**Negative-mode lipid profile of the midbrain in 3-week-old C57BL/6NCrl mice**

Midbrains were dissected from PBS-perfused male and female C57BL/6NCrl mice at 3 weeks of age, shortly after the main wave of myelination begins. Lipids from a methanol/MTBE extraction were measured by reversed-phase LC-MS in negative ion mode.

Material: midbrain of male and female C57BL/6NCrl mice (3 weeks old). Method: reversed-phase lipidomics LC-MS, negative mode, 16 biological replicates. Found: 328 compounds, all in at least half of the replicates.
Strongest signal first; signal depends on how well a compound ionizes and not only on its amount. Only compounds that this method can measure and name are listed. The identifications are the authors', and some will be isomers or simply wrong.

| Rank | Molecule | Detected in |
| --- | --- | --- |
| 1 | FA 18:0 | 16/16 |
| 2 | PE 18:0_22:6 | 16/16 |
| 3 | Arachidonic acid | 16/16 |
| 4 | PE P-40:6 or PE O-40:7 | 16/16 |
| 5 | GlcCer 18:1;O2/24:1 | 16/16 |
| 6 | PE 18:0_20:4 | 16/16 |
| 7 | Cer 36:1;O2 | 16/16 |
| 8 | PI 18:0_20:4 | 16/16 |
| 9 | PS 18:0_22:6 | 16/16 |
| 10 | PC 34:1 | 16/16 |
| 11 | PE P-38:4 or PE O-38:5 | 16/16 |
| 12 | PE P-34:1 or PE O-34:2 | 16/16 |
| 13 | Docosahexaenoic acid | 16/16 |
| 14 | PE P-36:1 or PE O-36:2 | 16/16 |
| 15 | PE O-38:6 or PE P-38:5 | 16/16 |
| 16 | PE P-36:2 or PE O-36:3 | 16/16 |
| 17 | PE O-36:3 or PE P-36:2 | 16/16 |
| 18 | PE 18:1_20:4 | 16/16 |
| 19 | PE 18:1_18:1 | 16/16 |
| 20 | PS 18:0_18:1 | 16/16 |
| 21 | PE 18:0_22:4 | 16/16 |
| 22 | PE 18:0_18:1 | 16/16 |
| 23 | PE O-38:5 or PE P-38:4 | 16/16 |
| 24 | Cer 38:1;O2 | 16/16 |
| 25 | PE 16:0_18:1 | 16/16 |
| 26 | PE O-38:2 or PE P-38:1 | 16/16 |
| 27 | PE O-36:5 or PE P-36:4 | 16/16 |
| 28 | PI 16:0_20:4 | 16/16 |
| 29 | PE O-40:8 or PE P-40:7 | 16/16 |
| 30 | GlcCer 18:1;O2/22:0 | 16/16 |
| 31 | PS 18:1_18:1 | 16/16 |
| 32 | PI 16:0_18:1 | 16/16 |
| 33 | PC 38:6 | 16/16 |
| 34 | PI 18:1_20:4 | 16/16 |
| 35 | PE 18:1_22:6 | 16/16 |
| 36 | Cer 42:2;O2 | 16/16 |
| 37 | FA 20:1 | 16/16 |
| 38 | PG 16:0_18:1 | 16/16 |
| 39 | PC 36:4 | 16/16 |
| 40 | PE O-40:6 or PE P-40:5 | 16/16 |
| 41 | PS 18:0_20:4 | 16/16 |
| 42 | PE O-38:3 or PE P-38:2 | 16/16 |
| 43 | PC O-34:2 | 16/16 |
| 44 | FA 24:0 | 16/16 |
| 45 | PC 38:4 | 16/16 |
| 46 | PI 18:0_22:6 | 16/16 |
| 47 | PC 36:2 | 16/16 |
| 48 | FA 22:4 | 16/16 |
| 49 | PS 22:4_22:6 | 16/16 |
| 50 | SM 42:2;O2 | 16/16 |
| 51 | Nervonic acid | 16/16 |
| 52 | PI 16:0_22:6 | 16/16 |
| 53 | Behenic acid | 16/16 |
| 54 | PE 18:1_20:1 | 16/16 |
| 55 | PE 18:0_20:1 | 16/16 |
| 56 | PE 18:0_22:5 | 16/16 |
| 57 | PI 18:0_22:4 | 16/16 |
| 58 | PS 22:6_22:6 | 16/16 |
| 59 | PG 16:0_16:0 | 16/16 |
| 60 | PE O-40:2 or PE P-40:1 | 16/16 |
| 61 | PE O-18:0_20:4 | 16/16 |
| 62 | PE O-34:1 or PE P-34:0 | 16/16 |
| 63 | PE O-38:1 or PE P-38:0 | 16/16 |
| 64 | Arachidic acid | 16/16 |
| 65 | Palmitoleic acid | 16/16 |
| 66 | PE O-40:3 or PE P-40:2 | 16/16 |
| 67 | Erucic acid | 16/16 |
| 68 | PE 18:1_22:4 | 16/16 |
| 69 | PC 34:2 | 16/16 |
| 70 | Linoleic acid | 16/16 |
| 71 | PI 16:0_16:1 | 16/16 |
| 72 | Dihomo-gamma-linolenic acid | 16/16 |
| 73 | PS 16:0_18:1 | 16/16 |
| 74 | FA 18:2 | 16/16 |
| 75 | PE O-34:3 or PE P-34:2 | 16/16 |
| 76 | SM 38:1;O2 | 16/16 |
| 77 | PI 14:0_16:0 | 16/16 |
| 78 | PC O-34:1 | 16/16 |
| 79 | PE O-16:0_20:4 | 16/16 |
| 80 | PS 18:0_22:5 | 16/16 |
| 81 | PE O-36:1 or PE P-36:0 | 16/16 |
| 82 | PE P-38:3 or PE O-38:4 | 16/16 |
| 83 | PE O-39:7 or PE P-39:6 | 16/16 |
| 84 | PE P-40:5 or PE O-40:6 | 16/16 |
| 85 | PE 16:0_22:4 | 16/16 |
| 86 | PE O-18:0_22:4 | 16/16 |
| 87 | PE O-16:0_18:1 | 16/16 |
| 88 | OxPS 18:0_20:5+3O | 16/16 |
| 89 | PG 18:0_20:4 | 16/16 |
| 90 | PE 18:0_20:2 | 16/16 |
| 91 | Margaric acid | 16/16 |
| 92 | SM 36:2;O2 | 16/16 |
| 93 | FA 26:1 | 16/16 |
| 94 | PS 18:0_20:1 | 16/16 |
| 95 | PS 18:0_20:3 | 16/16 |
| 96 | PE O-18:0_20:1 | 16/16 |
| 97 | PE O-18:0_18:1 | 16/16 |
| 98 | Cer 34:1;O2 | 16/16 |
| 99 | GlcCer 38:1;O2 | 16/16 |
| 100 | PE 20:3_20:4 | 16/16 |
| 101 | PE O-42:7 or PE P-42:6 | 16/16 |
| 102 | PE O-40:7 or PE P-40:6 | 16/16 |
| 103 | PC 38:2 | 16/16 |
| 104 | PE O-42:5 or PE P-42:4 | 16/16 |
| 105 | FA 9:0 | 16/16 |
| 106 | PE 20:1_20:4 | 16/16 |
| 107 | Pentadecylic acid | 16/16 |
| 108 | PE O-42:6 or PE P-42:5 | 16/16 |
| 109 | PG 22:6_22:6 | 16/16 |
| 110 | PG 18:0_18:1 | 16/16 |
| 111 | PI 16:0_20:1 | 16/16 |
| 112 | PE O-32:1 or PE P-32:0 | 16/16 |
| 113 | PE O-36:2 or PE P-36:1 | 16/16 |
| 114 | PE O-16:0_22:4 | 16/16 |
| 115 | PS 22:0_18:1 | 16/16 |
| 116 | FA 20:2 | 16/16 |
| 117 | PI 18:0_18:1 | 16/16 |
| 118 | LPE 22:6 | 16/16 |
| 119 | Cerotic acid | 16/16 |
| 120 | Capric acid | 16/16 |
| 121 | PS 18:1_20:1 | 16/16 |
| 122 | PS 15:1_18:1 | 16/16 |
| 123 | OxPE 18:1_20:3+1O | 16/16 |
| 124 | PE 20:4_22:4 | 16/16 |
| 125 | PE P-40:4 or PE O-40:5 | 16/16 |
| 126 | PI 16:0_18:2 | 16/16 |
| 127 | PE O-40:5 or PE P-40:4 | 16/16 |
| 128 | PE O-40:9 or PE P-40:8 | 16/16 |
| 129 | LPC 18:0 | 16/16 |
| 130 | PI 16:0_16:0 | 16/16 |
| 131 | Cer 42:1;O2 | 16/16 |
| 132 | PE 17:0_22:6 | 16/16 |
| 133 | PC 40:4 | 16/16 |
| 134 | SM 40:1;O2 | 16/16 |
| 135 | PS O-19:0_18:1 | 16/16 |
| 136 | FA 23:0 | 16/16 |
| 137 | PS 24:0_18:1 | 16/16 |
| 138 | PE 18:0_24:4 | 16/16 |
| 139 | PE 18:2_20:4 | 16/16 |
| 140 | PS 40:7 | 16/16 |
| 141 | PE O-38:7 or PE P-38:6 | 16/16 |
| 142 | FA 20:3 | 16/16 |
| 143 | PE O-32:2 or PE P-32:1 | 16/16 |
| 144 | PE O-40:4 or PE P-40:3 | 16/16 |
| 145 | PG 16:0_20:4 | 16/16 |
| 146 | FA 22:5 | 16/16 |
| 147 | PI 18:0_18:2 | 16/16 |
| 148 | PG 18:1_18:1 | 16/16 |
| 149 | PE 16:0_16:0 | 16/16 |
| 150 | PE 18:1_22:1 | 16/16 |
| 151 | PC 38:3 | 16/16 |
| 152 | PE O-42:3 or PE P-42:2 | 16/16 |
| 153 | PE 22:6_24:6 | 16/16 |
| 154 | PE O-38:4 or PE P-38:3 | 16/16 |
| 155 | PE 17:1_20:4 | 16/16 |
| 156 | PS 17:1_18:1 | 16/16 |
| 157 | PI 18:1_22:6 | 16/16 |
| 158 | PI 17:0_20:4 | 16/16 |
| 159 | FA 24:4 | 16/16 |
| 160 | PE 18:0_22:1 | 16/16 |
| 161 | PS 18:1_22:1 | 16/16 |
| 162 | PE 24:0_18:1 | 16/16 |
| 163 | PS 18:1_20:3 | 16/16 |
| 164 | PS 20:4_22:6 | 16/16 |
| 165 | PE O-40:1 or PE P-40:0 | 16/16 |
| 166 | Cer 40:2;O2 | 16/16 |
| 167 | PE O-18:0_20:0 | 16/16 |
| 168 | PG 18:0_22:6 | 16/16 |
| 169 | PE O-35:2 or PE P-35:1 | 16/16 |
| 170 | PE 18:0_24:5 | 16/16 |
| 171 | PG 17:0_18:1 | 16/16 |
| 172 | LPE 20:4 | 16/16 |
| 173 | PE O-37:5 or PE P-37:4 | 16/16 |
| 174 | PE O-42:2 or PE P-42:1 | 16/16 |
| 175 | PE O-42:8 or PE P-42:7 | 16/16 |
| 176 | PE O-39:5 or PE P-39:4 | 16/16 |
| 177 | PE 18:1_20:2 or PE 20:1_18:2 | 16/16 |
| 178 | GlcCer 34:2;O2 | 16/16 |
| 179 | FA 17:1 | 16/16 |
| 180 | PE O-18:0_22:1 | 16/16 |
| 181 | GlcCer 41:1;O2 | 16/16 |
| 182 | SM 36:0;O2 | 16/16 |
| 183 | PE 20:0_20:4 | 16/16 |
| 184 | FA 15:0 | 16/16 |
| 185 | PE 18:1_18:3 | 16/16 |
| 186 | PE O-16:0_20:0 | 16/16 |
| 187 | PI 20:1_20:4 | 16/16 |
| 188 | FA 19:0 | 16/16 |
| 189 | PA 16:0_18:1 | 16/16 |
| 190 | PE O-18:0_16:0 | 16/16 |
| 191 | Cholesterol sulfate | 16/16 |
| 192 | FA 25:0 | 16/16 |
| 193 | PS 18:1_24:1 | 16/16 |
| 194 | PG 16:0_22:6 | 16/16 |
| 195 | PI 16:0_20:5 | 16/16 |
| 196 | LPI 18:0 | 16/16 |
| 197 | PE O-36:4 or PE P-36:3 | 16/16 |
| 198 | FA 24:2 | 16/16 |
| 199 | FA 21:0 | 16/16 |
| 200 | PE 20:0_22:6 | 16/16 |
| 201 | PG 18:1_20:4 | 16/16 |
| 202 | EPA | 16/16 |
| 203 | PE O-36:6 or PE P-36:5 | 16/16 |
| 204 | FA 22:2 | 16/16 |
| 205 | PE O-37:2 or PE P-37:1 | 16/16 |
| 206 | PS 22:5_22:6 | 16/16 |
| 207 | PS 20:4_20:4 | 16/16 |
| 208 | PS 17:0_18:1 | 16/16 |
| 209 | Cer 40:0;O2 | 16/16 |
| 210 | FA 11:0 | 16/16 |
| 211 | PI 18:2_20:4 | 16/16 |
| 212 | PI 14:0_14:0 | 16/16 |
| 213 | PE 18:1_24:1 | 16/16 |
| 214 | PS 20:1_22:6 | 16/16 |
| 215 | LPE 22:4 | 16/16 |
| 216 | PG 20:4_22:6 | 16/16 |
| 217 | FA 19:1 | 16/16 |
| 218 | PI 16:0_20:3 | 16/16 |
| 219 | PE 16:0_16:1 | 16/16 |
| 220 | PE P-39:1 or PE O-39:2 | 16/16 |
| 221 | PI 20:4_20:4 | 16/16 |
| 222 | PE 20:1_20:2 or PE 18:1_22:2 | 16/16 |
| 223 | PG 18:1_22:6 | 16/16 |
| 224 | PI O-18:0_20:4 | 16/16 |
| 225 | FA 24:6 | 16/16 |
| 226 | PS O-18:1_22:6 or PS P-18:0_22:6 | 16/16 |
| 227 | PC O-36:4 | 16/16 |
| 228 | PI 18:0_20:2 | 16/16 |
| 229 | PE O-32:3 or PE P-32:2 | 16/16 |
| 230 | SM 42:3;O2 | 16/16 |
| 231 | PE 34:3 | 16/16 |
| 232 | PE O-42:4 or PE P-42:3 | 16/16 |
| 233 | PE 17:1_18:1 | 16/16 |
| 234 | PA 18:0_18:1 | 16/16 |
| 235 | PE O-18:0_22:0 | 16/16 |
| 236 | PA 18:0_20:4 | 16/16 |
| 237 | PI 16:0_20:0 | 16/16 |
| 238 | Montanic acid | 16/16 |
| 239 | PE 18:0_20:0 | 16/16 |
| 240 | PS 16:0_20:4 | 16/16 |
| 241 | PE O-37:3 or PE P-37:2 | 16/16 |
| 242 | FA 22:3 | 16/16 |
| 243 | PI O-18:1_20:4 or PI P-18:0_20:4 | 16/16 |
| 244 | Linolenic acid | 16/16 |
| 245 | PE O-37:7 or PE P-37:6 | 16/16 |
| 246 | FA 36:4 | 16/16 |
| 247 | Cer 34:2;O2 | 16/16 |
| 248 | PI 18:0_22:5 | 16/16 |
| 249 | PS 41:6 | 16/16 |
| 250 | PE O-33:2 or PE P-33:1 | 16/16 |
| 251 | PI O-16:0_20:4 | 16/16 |
| 252 | PG 20:4_20:4 | 16/16 |
| 253 | PI 20:4_22:6 | 16/16 |
| 254 | PI 20:3_20:4 | 16/16 |
| 255 | FA 24:5 | 16/16 |
| 256 | PI 19:0_20:4 | 16/16 |
| 257 | PA 18:1_18:1 | 16/16 |
| 258 | PE 36:0 | 16/16 |
| 259 | PE O-35:3 or PE P-35:2 | 16/16 |
| 260 | PE 19:0_20:4 | 16/16 |
| 261 | PI 17:0_22:6 | 16/16 |
| 262 | PI O-16:0_22:6 | 16/16 |
| 263 | FA 26:2 | 16/16 |
| 264 | PG 18:1_18:2 | 16/16 |
| 265 | Physeteric acid | 16/16 |
| 266 | PC O-36:2 | 16/16 |
| 267 | FA 13:0 | 16/16 |
| 268 | PE O-37:1 or PE P-37:0 | 16/16 |
| 269 | PI 14:0_18:2 | 16/16 |
| 270 | PG 22:5_22:6 | 16/16 |
| 271 | FA 21:1 | 16/16 |
| 272 | PE O-39:1 or PE P-39:0 | 16/16 |
| 273 | FA 36:0 | 9/16 |
| 274 | PC O-36:5 | 16/16 |
| 275 | PA 16:0_20:4 | 16/16 |
| 276 | FA 28:0 | 9/16 |
| 277 | FA 18:5 | 16/16 |
| 278 | PE O-17:0_22:6 | 16/16 |
| 279 | PE O-22:2_22:4 or PE P-22:1_22:4 | 16/16 |
| 280 | Cer 34:0;O2 | 16/16 |
| 281 | LPI 20:4 | 16/16 |
| 282 | PE 14:0_22:6 | 16/16 |
| 283 | PG 16:0_17:0 | 16/16 |
| 284 | FA 32:0 | 9/16 |
| 285 | PE 34:2 | 16/16 |
| 286 | FA 16:3 | 16/16 |
| 287 | FAHFA 18:3/9:0 | 16/16 |
| 288 | LPS 18:0 | 16/16 |
| 289 | PE 38:4 | 16/16 |
| 290 | FA 38:0 | 8/16 |
| 291 | LPS 22:6 | 16/16 |
| 292 | PE 23:0_18:1 | 16/16 |
| 293 | PI 36:3 | 16/16 |
| 294 | GM3 36:1;O2 | 16/16 |
| 295 | FA 16:2 | 16/16 |
| 296 | SM 41:2 | 16/16 |
| 297 | PG 22:4_22:6 | 16/16 |
| 298 | Cer 32:1;O2 | 16/16 |
| 299 | Cer 33:1;O2 | 16/16 |
| 300 | FA 15:1 | 16/16 |
| 301 | LPG 18:1 | 16/16 |
| 302 | PI 18:0_20:1 | 15/16 |
| 303 | PE O-38:8 or PE P-38:7 | 16/16 |
| 304 | PG 16:1_18:1 | 16/16 |
| 305 | PE 38:2 | 16/16 |
| 306 | PS O-16:0_22:6 | 16/16 |
| 307 | FA 16:4 | 16/16 |
| 308 | PA 18:1_20:4 | 14/16 |
| 309 | SM 37:1;O2 | 16/16 |
| 310 | PI 34:3 | 16/16 |
| 311 | PE O-16:0_16:1 | 16/16 |
| 312 | LPG 22:6 | 16/16 |
| 313 | PI O-18:2_20:4 or PI P-18:1_20:4 | 16/16 |
| 314 | LPI 16:0 | 16/16 |
| 315 | PI 36:2 | 16/16 |
| 316 | PC O-38:5 | 16/16 |
| 317 | PE 18:1_19:1 | 16/16 |
| 318 | PS O-16:1_18:1 or PS P-16:0_18:1 | 13/16 |
| 319 | Cer 40:1;O2 | 14/16 |
| 320 | PC O-38:4 | 15/16 |
| 321 | FAHFA 18:0/2:0 | 13/16 |
| 322 | LPE 22:5 | 15/16 |
| 323 | FA 26:5 | 13/16 |
| 324 | FAHFA 16:0/2:0 | 16/16 |
| 325 | FAHFA 9:0/9:0 | 14/16 |
| 326 | FAHFA 18:2/9:0 | 16/16 |
| 327 | FA 18:4 | 10/16 |
| 328 | LPI 22:6 | 12/16 |

Stearic acid, arachidonic acid and PE 18:0_22:6 lead the list. Hexosylceramide 18:1;O2/24:1, which in brain is mostly myelin galactosylceramide, and plasmalogen PE species also rank high, in line with the region's white-matter content.